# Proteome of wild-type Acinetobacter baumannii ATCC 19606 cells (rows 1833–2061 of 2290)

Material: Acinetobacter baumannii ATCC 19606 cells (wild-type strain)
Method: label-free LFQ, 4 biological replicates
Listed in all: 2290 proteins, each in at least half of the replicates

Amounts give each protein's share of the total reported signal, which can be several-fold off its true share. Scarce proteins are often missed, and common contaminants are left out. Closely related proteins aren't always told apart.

HMPREF0010_00269 TonB-dependent siderophore receptor [13 ppm]
hslR Heat shock protein 15 [13 ppm]
HMPREF0010_02819 DUF218 domain-containing protein [13 ppm]
HMPREF0010_02294 AMP-binding enzyme [12 ppm]
HMPREF0010_01314 Segregation and condensation protein A [12 ppm]
HMPREF0010_02438 LysR substrate binding domain protein [12 ppm]
lrp Leucine-responsive regulatory protein [12 ppm]
HMPREF0010_01041 UbiC transcription regulator-associated domain protein [12 ppm]
mtgA Biosynthetic peptidoglycan transglycosylase [12 ppm]
HMPREF0010_00489 FCD domain protein [12 ppm]
HMPREF0010_01437 Uncharacterized protein [12 ppm]
HMPREF0010_02570 Methyltransferase domain protein [12 ppm]
HMPREF0010_00066 UPF0033 domain-containing protein [12 ppm]
HMPREF0010_01917 Auxiliary transport protein, membrane fusion protein (MFP) family protein [12 ppm]
tauA Taurine ABC transporter, periplasmic binding protein [12 ppm]
lysP Lysine-specific permease [12 ppm]
HMPREF0010_00053 Putative esterase [12 ppm]
HMPREF0010_00220 Uncharacterized protein [12 ppm]
HMPREF0010_00106 Transcriptional regulator, GntR family [12 ppm]
HMPREF0010_01299 Transcriptional regulator, GntR family [12 ppm]
HMPREF0010_01894 NADH-ubiquinone/plastoquinone (Complex I) family protein [12 ppm]
HMPREF0010_02453 Uncharacterized protein [12 ppm]
HMPREF0010_02686 Oxidoreductase, 2OG-Fe(II) oxygenase family protein [12 ppm]
HMPREF0010_00845 Toxin-antitoxin system, toxin component, GNAT family [12 ppm]
HMPREF0010_02394 Uncharacterized protein [12 ppm]
HMPREF0010_02132 Uncharacterized protein [12 ppm]
rumA 23S rRNA (uracil(1939)-C(5))-methyltransferase RlmD [12 ppm]
HMPREF0010_01570 Hep/Hag repeat protein [12 ppm]
proY Proline-specific permease ProY [12 ppm]
HMPREF0010_02920 Transporter, CPA2 family [12 ppm]
mnmC tRNA 5-methylaminomethyl-2-thiouridine biosynthesis bifunctional protein MnmC [12 ppm]
HMPREF0010_00336 SHOCT domain-containing protein [12 ppm]
HMPREF0010_00936 Uncharacterized protein [11 ppm]
kdpE KDP operon transcriptional regulatory protein KdpE [11 ppm]
HMPREF0010_02689 Uncharacterized protein [11 ppm]
phnW 2-aminoethylphosphonate--pyruvate transaminase [11 ppm]
HMPREF0010_00753 Adenylate/guanylate cyclase catalytic domain protein [11 ppm]
HMPREF0010_01104 Winged helix-turn-helix domain-containing protein [11 ppm]
gspF General secretion pathway protein F [11 ppm]
HMPREF0010_02872 Uncharacterized protein [11 ppm, seen in 3 of 4]
xseA Exodeoxyribonuclease 7 large subunit [11 ppm]
HMPREF0010_02017 Uncharacterized protein [11 ppm]
HMPREF0010_01577 Uncharacterized protein [11 ppm]
HMPREF0010_03749 MobA/MobL family protein [11 ppm]
recX Regulatory protein RecX [11 ppm]
znuC Zinc import ATP-binding protein ZnuC [11 ppm]
moaE Molybdopterin converting factor, subunit 2 [11 ppm]
HMPREF0010_00157 MJ0042 family finger-like domain protein [11 ppm]
HMPREF0010_00119 N-acetyltransferase domain-containing protein [11 ppm]
tag DNA-3-methyladenine glycosylase 1 [11 ppm]
HMPREF0010_02182 Uncharacterized protein [11 ppm]
HMPREF0010_01492 Thiamine pyrophosphate enzyme, C-terminal TPP binding domain protein [11 ppm]
HMPREF0010_00882 Transcriptional regulator, AsnC family [11 ppm]
recC RecBCD enzyme subunit RecC [11 ppm]
HMPREF0010_01274 Flavoprotein family protein [11 ppm]
HMPREF0010_00879 Transcriptional regulator, TetR family [11 ppm]
HMPREF0010_02877 SnoaL-like domain-containing protein [11 ppm]
HMPREF0010_02375 Uncharacterized protein [11 ppm]
HMPREF0010_03594 Uncharacterized protein [11 ppm]
gspK Type II secretion system protein K [11 ppm]
ftsL Cell division protein FtsL [11 ppm]
bpt Aspartate/glutamate leucyltransferase [11 ppm]
HMPREF0010_02759 Metallo-beta-lactamase domain protein [11 ppm]
HMPREF0010_01782 DUF4105 domain-containing protein [11 ppm]
HMPREF0010_02794 TonB-dependent receptor [11 ppm]
HMPREF0010_03590 Replication terminator protein [11 ppm]
recD RecBCD enzyme subunit RecD [11 ppm]
HMPREF0010_01163 Transcriptional regulator, MerR family [10 ppm]
HMPREF0010_03625 Peptidase S24-like protein [10 ppm]
HMPREF0010_01237 Uncharacterized protein [10 ppm]
HMPREF0010_01674 Oxidoreductase, short chain dehydrogenase/reductase family protein [10 ppm]
pabC Aminodeoxychorismate lyase [10 ppm]
HMPREF0010_02040 Uncharacterized protein [10 ppm]
HMPREF0010_00325 Molybdopterin molybdenumtransferase [10 ppm]
HMPREF0010_01270 Uncharacterized protein [10 ppm]
HMPREF0010_03081 Uncharacterized protein [10 ppm]
ubiC Probable chorismate pyruvate-lyase [10 ppm]
gltK Glutamate/aspartate transport system permease protein GltK [10 ppm]
HMPREF0010_02745 Glycerophosphodiester phosphodiesterase family protein [10 ppm, seen in 3 of 4]
HMPREF0010_00758 Glutathione S-transferase, N-terminal domain protein [10 ppm]
HMPREF0010_02381 Pentapeptide repeat protein [10 ppm]
HMPREF0010_02433 DNA-binding helix-turn-helix protein [10 ppm]
HMPREF0010_02848 Flavodoxin-like protein [10 ppm]
HMPREF0010_03482 Putative urate catabolism protein [10 ppm]
HMPREF0010_03114 Uncharacterized protein [10 ppm]
HMPREF0010_01401 4HBT domain-containing protein [10 ppm]
HMPREF0010_00942 Bacterial cytochrome ubiquinol oxidase [10 ppm]
D0CEA3 Uncharacterized protein [10 ppm]
HMPREF0010_02960 Uncharacterized protein [10 ppm]
HMPREF0010_01606 Uncharacterized protein [9.9 ppm]
holA DNA polymerase III, delta subunit [9.9 ppm]
HMPREF0010_00607 Phospholipase D domain protein [9.9 ppm]
HMPREF0010_03722 Acyl-CoA dehydrogenase, C-terminal domain protein [9.8 ppm]
npdA NAD-dependent deacetylase [9.8 ppm]
HMPREF0010_01804 SlyX family protein [9.8 ppm]
HMPREF0010_02504 Sulfate ABC transporter, sulfate-binding protein [9.8 ppm]
HMPREF0010_01122 Type VI secretion system lysozyme-related protein [9.8 ppm]
HMPREF0010_01154 LysR substrate binding domain protein [9.8 ppm]
HMPREF0010_02089 Glycerate kinase [9.8 ppm]
HMPREF0010_03049 Transcriptional regulator, MarR family [9.7 ppm]
HMPREF0010_00365 Uncharacterized protein [9.7 ppm, seen in 3 of 4]
HMPREF0010_01834 Uncharacterized protein [9.7 ppm]
HMPREF0010_01396 VOC domain-containing protein [9.7 ppm]
HMPREF0010_00339 Uncharacterized protein [9.6 ppm]
HMPREF0010_03721 Enoyl-CoA hydratase/isomerase family protein [9.6 ppm]
HMPREF0010_03005 Rhs element Vgr protein [9.6 ppm]
HMPREF0010_01892 DNA helicase [9.6 ppm]
pqqE PqqA peptide cyclase [9.5 ppm]
HMPREF0010_01532 Activator of Hsp90 ATPase homologue 1/2-like C-terminal domain-containing protein [9.5 ppm]
ispE 4-diphosphocytidyl-2-C-methyl-D-erythritol kinase [9.5 ppm]
amtB Ammonium transporter [9.5 ppm]
HMPREF0010_03055 GMC oxidoreductase [9.4 ppm]
HMPREF0010_02390 Uncharacterized protein [9.4 ppm]
HMPREF0010_03705 Ser/Thr phosphatase family protein [9.4 ppm]
HMPREF0010_03248 Uncharacterized protein [9.4 ppm]
HMPREF0010_00138 Response regulator receiver domain protein [9.3 ppm]
HMPREF0010_02423 Uncharacterized protein [9.3 ppm]
HMPREF0010_00669 TIGR01244 family protein [9.2 ppm]
HMPREF0010_03007 DUF898 domain-containing protein [9.2 ppm]
HMPREF0010_01877 CorA-like protein [9.2 ppm]
HMPREF0010_01016 4HBT domain-containing protein [9.2 ppm]
HMPREF0010_00649 Uncharacterized protein [9.1 ppm]
HMPREF0010_00771 ABC transporter, substrate-binding protein, family 5 [9.1 ppm]
cntA Carnitine monooxygenase oxygenase subunit [9.1 ppm]
HMPREF0010_01025 3-hydroxy-acyl-CoA dehydrogenase [9.1 ppm]
ureE Urease accessory protein UreE [9 ppm]
HMPREF0010_02843 Uncharacterized protein [9 ppm]
HMPREF0010_02721 Glycosyltransferase, group 2 family protein [9 ppm]
HMPREF0010_01073 Putative phenylacetic acid degradation protein PaaD [9 ppm, seen in 3 of 4]
HMPREF0010_00641 DUF3298 domain-containing protein [9 ppm]
rnfB Ion-translocating oxidoreductase complex subunit B [9 ppm]
HMPREF0010_00424 Phospho-2-dehydro-3-deoxyheptonate aldolase [9 ppm]
HMPREF0010_00690 Hydrolase, alpha/beta domain protein [8.9 ppm, seen in 3 of 4]
HMPREF0010_01655 DUF1768 domain-containing protein [8.8 ppm]
HMPREF0010_02921 Ig-like domain-containing protein [8.8 ppm]
HMPREF0010_00993 Iron-containing redox enzyme family protein [8.8 ppm]
HMPREF0010_00364 Uncharacterized protein [8.7 ppm, seen in 3 of 4]
HMPREF0010_01395 OsmC-like protein [8.7 ppm]
HMPREF0010_01443 Uncharacterized protein [8.6 ppm]
HMPREF0010_00322 MoaD/ThiS family protein [8.6 ppm]
HMPREF0010_00722 HAD hydrolase, family IA, variant 3 [8.6 ppm]
HMPREF0010_03486 Thioredoxin [8.5 ppm]
HMPREF0010_00136 Methyltransferase domain protein [8.5 ppm]
HMPREF0010_03242 TonB-dependent siderophore receptor [8.4 ppm]
cadR Cd(II)/Pb(II)-responsive transcriptional regulator [8.3 ppm]
HMPREF0010_00621 ABC transporter, ATP-binding protein [8.3 ppm]
HMPREF0010_03540 Transcriptional regulator, TetR family [8.3 ppm]
HMPREF0010_00020 Secretory lipase [8.3 ppm]
HMPREF0010_00767 ABC transporter, permease protein [8.2 ppm]
HMPREF0010_01029 Oxidoreductase, 2-nitropropane dioxygenase family protein [8.2 ppm]
HMPREF0010_01628 SH3b domain-containing protein [8.2 ppm]
HMPREF0010_00928 LysR substrate binding domain protein [8.2 ppm]
HMPREF0010_02280 GTPase [8.1 ppm]
HMPREF0010_00471 Ring hydroxylating beta subunit [8.1 ppm]
HMPREF0010_01434 CRISPR-associated helicase Cas3 [8.1 ppm]
cvpA CvpA family protein [8.1 ppm]
kdgD Probable 5-dehydro-4-deoxyglucarate dehydratase [8.1 ppm]
HMPREF0010_00079 Uncharacterized protein [8.1 ppm]
HMPREF0010_02750 DUF1543 domain-containing protein [8.1 ppm]
rnz Ribonuclease Z [8 ppm, seen in 3 of 4]
HMPREF0010_00560 LlaJI restriction endonuclease [8 ppm]
HMPREF0010_03723 Carboxyl transferase domain protein [8 ppm, seen in 3 of 4]
HMPREF0010_00716 Histidine acid phosphatase [8 ppm]
tilS tRNA(Ile)-lysidine synthase [7.9 ppm]
folB 7,8-dihydroneopterin aldolase [7.9 ppm]
tauD Taurine dioxygenase [7.8 ppm]
HMPREF0010_02655 Acyl-CoA dehydrogenase, C-terminal domain protein [7.8 ppm]
HMPREF0010_01327 Uncharacterized protein [7.8 ppm]
HMPREF0010_03385 Transcriptional regulator, TetR family [7.8 ppm]
HMPREF0010_01340 Flavodoxin [7.8 ppm, seen in 3 of 4]
HMPREF0010_00693 Uncharacterized protein [7.8 ppm]
pobR p-hydroxybenzoate hydroxylase transcriptional activator [7.7 ppm]
HMPREF0010_00506 Oxidoreductase, short chain dehydrogenase/reductase family protein [7.7 ppm]
HMPREF0010_03090 XRE family transcriptional regulator [7.7 ppm]
lpxK Tetraacyldisaccharide 4-kinase [7.6 ppm]
HMPREF0010_03611 Transcriptional regulator, HxlR family [7.6 ppm]
HMPREF0010_01602 Uncharacterized protein [7.6 ppm]
HMPREF0010_02565 Uncharacterized protein [7.6 ppm]
HMPREF0010_02088 Transcriptional regulator, TetR family [7.6 ppm]
HMPREF0010_03307 Uncharacterized protein [7.5 ppm]
HMPREF0010_01212 Cation efflux protein transmembrane domain-containing protein [7.5 ppm]
HMPREF0010_03593 YqaJ viral recombinase family protein [7.5 ppm, seen in 3 of 4]
HMPREF0010_00772 TonB-dependent receptor [7.4 ppm]
HMPREF0010_00163 Alpha-E domain-containing protein [7.4 ppm]
HMPREF0010_02033 Transcriptional regulator, MerR family [7.4 ppm]
HMPREF0010_03720 Putative acetyl-CoA carboxylase, biotin carboxylase subunit [7.4 ppm]
HMPREF0010_03437 HAD hydrolase, family IA, variant 1 [7.3 ppm]
HMPREF0010_00688 Uncharacterized protein [7.3 ppm]
HMPREF0010_03382 LysR substrate binding domain protein [7.3 ppm]
HMPREF0010_00912 Putative proton/sodium-glutamate symport protein GltT [7.3 ppm]
HMPREF0010_02867 ATPase/histidine kinase/DNA gyrase B/HSP90 domain protein [7.2 ppm]
HMPREF0010_03755 SMI1_KNR4 domain-containing protein [7.2 ppm]
HMPREF0010_00707 Transcriptional regulator, TetR family [7.2 ppm]
rluA Pseudouridine synthase A [7.2 ppm]
HMPREF0010_01899 Putative monovalent cation/H+ antiporter subunit G [7.1 ppm]
HMPREF0010_01603 Lipoprotein [7.1 ppm]
HMPREF0010_03729 DUF4256 domain-containing protein [7.1 ppm]
HMPREF0010_03569 Uncharacterized protein [7 ppm]
trmD tRNA (guanine-N(1)-)-methyltransferase [7 ppm, seen in 3 of 4]
recO DNA repair protein RecO [6.9 ppm, seen in 3 of 4]
HMPREF0010_01398 TIGR01777 family protein [6.9 ppm]
gcvA Glycine cleavage system transcriptional activator [6.9 ppm]
quiC 3-dehydroshikimate dehydratase [6.9 ppm]
HMPREF0010_01032 CoA-transferase family III protein [6.9 ppm]
HMPREF0010_01697 Hydrolase, TatD family [6.9 ppm]
irlR Transcriptional activator protein Irlr [6.8 ppm]
HMPREF0010_02861 Nodulation efficiency protein D [6.8 ppm, seen in 2 of 4]
HMPREF0010_00383 Hydrolase, alpha/beta domain protein [6.8 ppm]
HMPREF0010_01158 Acetyltransferase, GNAT family [6.7 ppm]
HMPREF0010_01974 Transcriptional regulator, TetR family [6.7 ppm]
HMPREF0010_03113 Uncharacterized protein [6.7 ppm]
HMPREF0010_03751 Toxin-antitoxin system, toxin component, RelE family [6.6 ppm]
HMPREF0010_01405 Site-specific recombinase, phage integrase family [6.6 ppm]
rlpA Endolytic peptidoglycan transglycosylase RlpA [6.6 ppm]
HMPREF0010_03469 Glycoside hydrolase family 19 [6.5 ppm, seen in 3 of 4]
HMPREF0010_02293 Siderophore-interacting FAD-binding domain protein [6.5 ppm]
HMPREF0010_02472 Cold-shock DNA-binding domain protein [6.5 ppm]
HMPREF0010_02329 Amino acid/peptide transporter [6.5 ppm]
HMPREF0010_03210 SNARE-like domain protein [6.5 ppm]
rppH RNA pyrophosphohydrolase [6.5 ppm]
HMPREF0010_00203 ATPase/histidine kinase/DNA gyrase B/HSP90 domain protein [6.5 ppm, seen in 3 of 4]
HMPREF0010_00671 Sigma-54 interaction domain protein [6.4 ppm]
HMPREF0010_03261 DarT domain-containing protein [6.4 ppm]
HMPREF0010_03174 LysM domain protein [6.4 ppm]
otsB Trehalose 6-phosphate phosphatase [6.4 ppm]
HMPREF0010_02579 Uncharacterized protein [6.4 ppm]
HMPREF0010_01618 Coat protein [6.4 ppm]
HMPREF0010_01057 DUF1330 domain-containing protein [6.3 ppm]
HMPREF0010_03595 DNA helicase [6.3 ppm]